**Zinc finger CCHC domain-containing protein 9 (ZCCHC9) in Homo sapiens [Q8N567]**

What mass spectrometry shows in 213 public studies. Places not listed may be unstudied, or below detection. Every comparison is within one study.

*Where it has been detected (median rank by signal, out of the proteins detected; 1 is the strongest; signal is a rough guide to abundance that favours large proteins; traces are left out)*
* IMR-90 cells | no. 740 of 7500 (1 study)
* tumor pericytes | no. 1600 of 5600 (1 study)
* cancer cell lines | no. 1900 of 7300 (1 study)
* HMy2.C1R cells | no. 2200 of 7700 (1 study)
* RC-K8 cells | no. 2300 of 7800 (1 study)
* Hs 578T cells | no. 2300 of 5500 (1 study)
* CD4+ T cells | no. 2800 of 7700 (2 studies, 2200 to 3400)
* T-REx-293 cells | no. 3100 of 8900 (1 study)
* JJN-3 cells | no. 3200 of 8400 (1 study)
* MD55A3 cells | no. 3100 of 7700 (1 study)
* 1321N1 cells | no. 3700 of 11000 (1 study)
* Flp-In T-REx 293 cells | no. 3300 of 8300 (1 study)
* NCI-H929 cells | no. 3500 of 8500 (1 study)
* SK-MEL-147 cells | no. 3400 of 8000 (1 study)
* pancreatic cancer cells | no. 3200 of 7000 (2 studies, 3000 to 3300)
* VL-17A cells | no. 3000 of 6100 (1 study)
* DAOY cells | no. 3200 of 7000 (1 study)
* KM12 cells | no. 2900 of 5500 (2 studies, 2700 to 3100)
* iPSC-derived cardiomyocytes | no. 4100 of 11000 (1 study)
* mesenchymal stem cells | no. 3100 of 6300 (1 study)
* NALM-6 cells | no. 3500 of 8100 (1 study)
* K029A cells | no. 3200 of 6600 (1 study)
* A375 cells | no. 3300 of 6800 (7 studies, 1500 to 5400)
* colon organoids | no. 3300 of 6800 (1 study)
* K562 cells | no. 3500 of 7000 (13 studies, middle half 2600 to 4100)
* SK-MEL-2 cells | no. 3800 of 8000 (1 study)
* 2-cell embryo | no. 3300 of 6100 (1 study)
* HEK293T cells | no. 3700 of 7400 (14 studies, middle half 3100 to 4700)
* U937 cells | no. 3700 of 7300 (1 study)
* HAP1 cells | no. 3700 of 7200 (7 studies, 2800 to 5500)
* LS180 cells | no. 4500 of 11000 (1 study)
* DLD-1 cells | no. 4100 of 8900 (3 studies, 4100 to 4500)
* HepG2 cells | no. 3900 of 7800 (11 studies, middle half 3500 to 4600)
* MEL202 R625G-DEG cells | no. 4000 of 7900 (1 study)
* T-ALL cells | no. 3900 of 7500 (1 study)
* iPSC-derived midbrain progenitor cells | no. 3700 of 6700 (1 study)
* HEK293 cells | no. 3800 of 7200 (21 studies, middle half 3100 to 4500)
* lymphoma cell lines | no. 4400 of 9100 (1 study)
* BLM cells | no. 4000 of 7700 (1 study)
* GP2d cells | no. 3600 of 6200 (1 study)
* PANC-1 cells | no. 4100 of 7800 (3 studies, 2800 to 4300)
* embryonic stem cells | no. 4500 of 9300 (2 studies, 3200 to 5800)
* BT-20 cells | no. 4200 of 8100 (1 study)
* OVCAR-8 cells | no. 3800 of 6600 (1 study)
* OCI-Ly1 cells | no. 4200 of 7900 (1 study)
* MDA-MB-231 cells | no. 4400 of 8500 (6 studies, 2300 to 6200)
* SK-MEL-28 cells | no. 5000 of 11000 (1 study)
* MIA PaCa-2 cells | no. 4100 of 7400 (2 studies, 3700 to 4500)
* RKO cells | no. 4100 of 7300 (1 study)
* D283 Med cells | no. 4700 of 9600 (1 study)
* MEG-01 cells | no. 4200 of 7400 (1 study)
* HCT116 cells | no. 4200 of 7400 (11 studies, middle half 3600 to 4700)
* AMO-1 cells | no. 3500 of 5300 (1 study)
* giant cell tumor of bone cells | no. 4100 of 7000 (1 study)
* KBM-7 cells | no. 4300 of 7500 (1 study)
* N/TERT-1 keratinocytes | no. 4100 of 6900 (1 study)
* HFFF-TERT fibroblasts (Homo sapiens with Human betaherpesvirus 5) | no. 3900 of 6200 (1 study)
* A431 cells | no. 4400 of 7900 (1 study)
* THP-1 cells | no. 3900 of 6100 (3 studies, 1500 to 4700)
* AML cells | no. 4100 of 6600 (1 study)
* MOLT-4 cells | no. 4000 of 6100 (1 study)
* NCI-H1568 cells | no. 4300 of 7200 (1 study)
* osteosarcoma cells | no. 4300 of 7100 (1 study)
* HT-29 cells | no. 4900 of 9100 (3 studies, 1300 to 6200)
* 1BR3-hTERT cells | no. 4400 of 7400 (1 study)
* germinal vesicle oocytes | no. 4000 of 6000 (1 study)
* fibroblasts (Homo sapiens with Human betaherpesvirus 5) | no. 4300 of 6900 (1 study)
* luminal progenitor cells | no. 3900 of 5800 (1 study)
* Jurkat cells | no. 4700 of 8400 (3 studies, 3600 to 5200)
* HMC3 cells | no. 4600 of 8100 (2 studies, 3800 to 5500)
* bone marrow mesenchymal stem cells | no. 4400 of 7100 (1 study)
* SH-SY5Y cells | no. 5000 of 9400 (5 studies, 4000 to 5700)
* HT-1080 cells | no. 4800 of 8500 (2 studies, 4100 to 5500)
* HEK293 Flp-In cells | no. 4800 of 8400 (1 study)
* Huh7 cells | no. 4900 of 8600 (4 studies, 3900 to 6100)
* A549 cells (Homo sapiens with Simian adenovirus Y25 with Severe acute respiratory syndrome coronavirus 2) | no. 4200 of 6400 (1 study)
* A549 cells (Homo sapiens with Influenza A virus) | no. 4900 of 8800 (2 studies, 4400 to 5400)
* soleus muscle | no. 4000 of 5800 (1 study)
* NCI-H2030 cells | no. 4700 of 7900 (1 study)
* induced pluripotent stem cells | no. 4700 of 7900 (8 studies, middle half 4300 to 5000)
* A549 cells | no. 4800 of 8200 (5 studies, 3600 to 5800)
* Merkel cell carcinoma xenograft tumor (Homo sapiens with Mus musculus) | no. 5500 of 11000 (1 study)
* MDA-MB-468 cells | no. 5500 of 11000 (1 study)
* embryoid bodies | no. 4500 of 7200 (1 study)
* cholangiocytes | no. 4600 of 7500 (1 study)
* renal proximal tubular epithelial cells | no. 4700 of 7500 (1 study)
* neural progenitor cells | no. 4700 of 7500 (2 studies, 4600 to 4800)
* trophectoderm-like cells | no. 5000 of 8600 (1 study)
* Ishikawa cells | no. 4500 of 6800 (1 study)
* MCF7 cells | no. 4900 of 8000 (6 studies, 2700 to 5600)
* fibroblasts | no. 4500 of 6800 (1 study)
* SW620 cells | no. 4900 of 7900 (1 study)
* mobilized peripheral blood CD34+ cells | no. 5000 of 8300 (1 study)
* umbilical vein endothelial cells | no. 4500 of 6500 (1 study)
* SW480 cells | no. 5100 of 8500 (3 studies, 4800 to 5400)
* kidney tubular epithelial cells | no. 5300 of 9200 (1 study)
* SUM159PT cells | no. 4500 of 6400 (1 study)
* HaCaT cells | no. 5000 of 8100 (2 studies, 4600 to 5500)
* renal proximal tubular epithelial cells (Homo sapiens with BK polyomavirus) | no. 4900 of 7500 (1 study)
* TEX cells | no. 4600 of 6800 (1 study)
* glioblastoma cells | no. 4800 of 7200 (1 study)
* LPS141 cells | no. 4600 of 6600 (1 study)
* U2OS cells | no. 5000 of 7800 (4 studies, 3500 to 5600)
* A-498 cells | no. 4900 of 7400 (1 study)
* gastric cancer cell lines | no. 5000 of 7500 (1 study)
* urothelial cells | no. 5000 of 7500 (1 study)
* leukemic stem/progenitor cells | no. 5100 of 7800 (1 study)
* SNU-C5 cells (Homo sapiens with Escherichia coli) | no. 5500 of 9100 (1 study)
* Caco-2 cells | no. 4900 of 7400 (1 study)
* SNU-C5 cells | no. 5200 of 8000 (1 study)
* Caco-2 cells (Homo sapiens with Severe acute respiratory syndrome coronavirus 2) | no. 5100 of 7400 (1 study)
* urothelial cells (Homo sapiens with BK polyomavirus) | no. 5100 of 7500 (1 study)
* MV4-11 cells | no. 5500 of 8400 (2 studies, 4600 to 6300)
* ARPE-19 cells | no. 5400 of 8300 (1 study)
* Calu-3 cells | no. 5100 of 7400 (1 study)
* Calu-3 cells (Homo sapiens with Severe acute respiratory syndrome coronavirus 2) | no. 5200 of 7400 (1 study)
* PSN1 cells | no. 5700 of 8900 (1 study)
* SK-N-BE(2) cells | no. 5300 of 7600 (1 study)
* Flp-In 293 cells | no. 5400 of 7700 (1 study)
* PC-3 cells | no. 6100 of 9000 (1 study)
* LNCaP cells | no. 6100 of 8800 (1 study)
* colorectal tumor | no. 6900 of 10000 (1 study)

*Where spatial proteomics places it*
* nucleus | NCI-H1568 cells, NCI-H1975 cells, Flp-In 293 cells, U2OS cells

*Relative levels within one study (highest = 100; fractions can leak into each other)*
* HCC1569 cells 100, HCC1954 cells 80, SK-BR-3 cells 78, MCF7 cells 77, down to HCC70 cells 54
* CAL-51 cells 100, HCC1419 cells 53, BT-20 cells 52, HCC1143 cells 50, down to T47D cells 37
* HEK293T cells 100, HCT116 cells 94, U2OS cells 57, RPE1 cells 40
* SK-MEL-147 cells 100, K562 cells 99, SK-MEL-2 cells 82, Jurkat cells 79, down to NCI-H1975 cells 27
* PANC-1 cells 100, MIA PaCa-2 cells 51, SW1990 cells 16, Panc 10.05 cells 16, down to AsPC-1 cells 4
* fractions of neural stem cells: nucleus 100, cytosol 38, whole 33

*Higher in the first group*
* EBV infection (2 days) vs uninfected [primary B cells isolated from human peripheral blood and cultured]: 1.5-fold (n=3)
* EBV infection (4 days) vs uninfected [primary B cells isolated from human peripheral blood and cultured]: 1.5-fold (n=3)
* EBV infection (7 days) vs uninfected [primary B cells isolated from human peripheral blood and cultured]: 1.4-fold (n=3)
* EBV infection (14 days) vs uninfected [primary B cells isolated from human peripheral blood and cultured]: 1.4-fold (n=3)
* EBV infection (28 days) vs uninfected [primary B cells isolated from human peripheral blood and cultured]: 1.4-fold (n=3)
* MG132 (from 2 h after infection) vs no MG132, in vaccinia virus infection at 12 h [human HFFF-TERT fibroblasts]: 1.3-fold (n=3)
* NCGC-6782 (1 µM, 24 h) vs DMSO [human HT-1080 cells]: 2-fold (n=4)
* iPSC 201B7 vs parental dermal fibroblasts [human induced pluripotent stem cells 201B7 vs human dermal fibroblasts HDF1388 in culture]: 4-fold (n=3)
* JPH203 plus MK-2206 vs JPH203 alone [human MIA PaCa-2 pancreatic cancer cells]: 1.3-fold (n=3)
* SW620 vs SW480 cells [human SW620 colorectal adenocarcinoma cells vs human SW480 colorectal adenocarcinoma cells]: 1.4-fold (n=3)

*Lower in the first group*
* 22Rv1 prostate cancer cells vs benign RWPE-1 cells, both in MEM [human 22Rv1 prostate cancer cells vs human RWPE-1 benign prostate epithelial cells]: 1.9-fold (n=3)
* osteogenic induction for 14 days vs growth medium (day 0), mock control cells [human ASC/TERT1 adipose-derived mesenchymal stem cells carrying an empty vector]: 2.1-fold (n=3)
* cortical organoids (IDMA medium) vs undifferentiated iPSCs [10-week cortical organoids differentiated from human induced pluripotent stem cells vs human induced pluripotent stem cells (UCLiOO017-A-1 line)]: quantified only in iPSC (n=3)
* Sendai virus (4 h) vs uninfected [human fibroblast cells]: 1.5-fold (n=2)
* gefitinib-resistant HCC827/GR vs parental HCC827 [human HCC827 lung adenocarcinoma cells]: 2.1-fold (n=3)
* ATP5F1B knockout vs wild type [human HEK293 cells]: 1.5-fold (n=3)
* chronic heat stress 39 °C for 4 days vs 37 °C, Hsp90α knockout [human HEK293T cells]: 1.5-fold (n=3)
* MG132 vs DMSO in cysteine-free medium [human HEK293T cells]: 1.8-fold (n=4)
* 14 days on 3D PDMS scaffolds vs day 0 [CD34-positive hematopoietic stem cells from mobilized peripheral blood of healthy donors, expanded in vitro]: 1.5-fold (n=4)
* RSL3 vs vehicle (DMSO) [human HT-1080 fibrosarcoma cells]: 1.3-fold (n=3)
* Inflachromene (5 days) vs untreated [proliferative early-passage human IMR90 lung fibroblasts]: 2.4-fold (n=3)
* DMAG-17 (3 days) vs untreated [proliferative early-passage human IMR90 lung fibroblasts]: quantified only in untreated (n=3)
* Ngn2-induced neurons (18 days) vs hiPSCs [human hiPSC-derived Ngn2-induced neurons vs human hiPSCs]: 16-fold (n=2)
* day 2 vs day 0 of neuronal differentiation [H9 human embryonic stem cells differentiating into induced neurons by NGN2 induction]: 1.4-fold (n=2)
* day 4 vs day 0 of neuronal differentiation [H9 human embryonic stem cells differentiating into induced neurons by NGN2 induction]: 2-fold (n=2)
* day 6 vs day 0 of neuronal differentiation [H9 human embryonic stem cells differentiating into induced neurons by NGN2 induction]: 2.6-fold (n=2)
* day 8 vs day 0 of neuronal differentiation [H9 human embryonic stem cells differentiating into induced neurons by NGN2 induction]: 3.2-fold (n=2); this study has 2 more such comparisons
* day 7 of neuronal induction vs undifferentiated iPSCs [human iPSC-derived cells carrying doxycycline-inducible NGN2, cultured feeder-free]: quantified only in iPSC (n=3)
* day 17 of differentiation vs day 0 [human induced pluripotent stem cells differentiated into keratinocytes in culture]: 2.5-fold (n=5)
* day 7 of neuronal differentiation vs undifferentiated iPSCs [human KOLF2.1J iPSCs differentiated into neurons in culture]: 2.8-fold (n=5)
* day 10 of neuronal differentiation vs undifferentiated iPSCs [human KOLF2.1J iPSCs differentiated into neurons in culture]: 6.9-fold (n=5)
* day 14 of neuronal differentiation vs undifferentiated iPSCs [human KOLF2.1J iPSCs differentiated into neurons in culture]: 7.4-fold (n=5)
* day 21 of neuronal differentiation vs undifferentiated iPSCs [human KOLF2.1J iPSCs differentiated into neurons in culture]: 5.7-fold (n=5)
* day 9 of differentiation vs day 0 iPSCs [human Ff-I01 iPSCs differentiated into hepatocyte-like cells in 2D culture]: 2.1-fold (n=3)
* day 21 of differentiation vs day 0 iPSCs [human Ff-I01 iPSCs differentiated into hepatocyte-like cells in 2D culture]: 2.1-fold (n=3)
* 10 nM R1881 vs ethanol vehicle [human LNCaP cells grown in charcoal-stripped serum medium]: 1.5-fold (n=3)
* co-culture with neural progenitor cells vs spheroids alone [human MCF-7 breast cancer cells FACS-sorted from 3D spheroids]: 1.3-fold (n=4)
* palbociclib (7 days) vs DMSO, in serum-containing medium [human MDA-MB-231 breast cancer cells]: 2.6-fold (n=2)
* palbociclib (7 days) vs DMSO, serum-free medium for the last 24 h [human MDA-MB-231 breast cancer cells]: 2-fold (n=3)
* wheldone (1 µM, 24 h) vs DMSO [human OV231 ovarian cancer cells]: 1.7-fold (n=3)
* RMC-7977 (168 h) vs DMSO [human PANC-1 pancreatic cancer cells]: 2.3-fold (n=3)
* 500 nM brequinar (24 h) vs DMSO [human PaTu-8902 pancreatic cancer cells]: 1.4-fold (n=3)
* 5 uM brequinar (24 h) vs DMSO [human PaTu-8902 pancreatic cancer cells]: 3.7-fold (n=3)
* 500 nM brequinar (7 days) vs DMSO [human PaTu-8902 pancreatic cancer cells]: 3.7-fold (n=3)
* 5 uM brequinar (7 days) vs DMSO [human PaTu-8902 pancreatic cancer cells]: 5-fold (n=3)
* 5 uM brequinar (24 h) vs DMSO [human PaTu-8988T pancreatic cancer cells]: 5.3-fold (n=3)
* differentiated vs undifferentiated, wild type [human SH-SY5Y neuroblastoma cells]: 2.3-fold (n=3)
* MVA infection (4 h) vs mock-infected (4 h) [PMA-differentiated human THP-1 macrophages]: 1.5-fold (n=2)
* MVA infection (12 h) vs mock-infected (12 h) [PMA-differentiated human THP-1 macrophages]: 3.3-fold (n=2)
* MVA infection with cytosine arabinoside (12 h) vs mock-infected (12 h) [PMA-differentiated human THP-1 macrophages]: 2.9-fold (n=2)
* heat-inactivated MVA (12 h) vs mock-infected (12 h) [PMA-differentiated human THP-1 macrophages]: 1.3-fold (n=2)
* 2% DMSO vs N2B27 medium without DMSO [human naive pluripotent stem cells differentiated in 2D culture toward trophectoderm]: 1.6-fold
* DON vs untreated [human U1 promonocytic cells latently infected with HIV-1]: 1.8-fold (n=3)
* DON plus prostratin vs untreated [human U1 promonocytic cells latently infected with HIV-1]: 1.6-fold (n=3)
* DON vs untreated [human U937 promonocytic cells]: 1.6-fold (n=3)
* DON plus prostratin vs untreated [human U937 promonocytic cells]: 1.9-fold (n=3)

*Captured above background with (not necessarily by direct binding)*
* CBX2 pull-down vs parental control [nuclear extract pull-downs from human diffuse midline glioma cells]: quantified only in CBX2 wild-type (n=3)
* organic solvent extraction followed by Ti4+-IMAC capture vs total cell lysate [human 293T cells]: 35-fold (n=3)
* organic solvent extraction of cross-linked nucleic acid-protein complexes vs total cell lysate [human 293T cells]: 8.5-fold (n=3)
* Flag-YTHDC1 pull-down vs empty vector pull-down [anti-FLAG pull-downs from human HEK293T cells]: 3.6-fold (n=3)

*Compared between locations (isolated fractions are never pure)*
* nucleus vs cytosol, resting cells [Homo sapiens CD4+ T cells]: 6.9-fold higher (n=3)
* nuclear vs cytoplasmic fraction, mock-infected [Homo sapiens foreskin fibroblasts]: quantified only in Nucleus mock (n=3)
* HepG2 cells vs PH5CH hepatocytes [Homo sapiens]: 4.5-fold higher (n=3)
* nucleus vs whole cell input [human neural stem cells]: 3-fold higher (n=4)
* nucleus vs cytosol [human neural stem cells]: 2.6-fold higher (n=4)

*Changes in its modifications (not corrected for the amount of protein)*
* K57 acetylation (Q8N567): KANSL2 knockout vs wild type [human JJN3 multiple myeloma cells]: 1.7-fold lower (n=4)
* S28 phosphorylation (Q8N567): USP7 inhibitor (2 h) vs untreated [human retinal pigment epithelial cells]: 1.4-fold higher (n=3)
* S28 phosphorylation (Q8N567): USP7 inhibitor (4 h) vs untreated [human retinal pigment epithelial cells]: 1.4-fold higher (n=2)
* S28 phosphorylation (Q8N567): okadaic acid vs untreated [human retinal pigment epithelial cells]: 1.3-fold higher (n=3)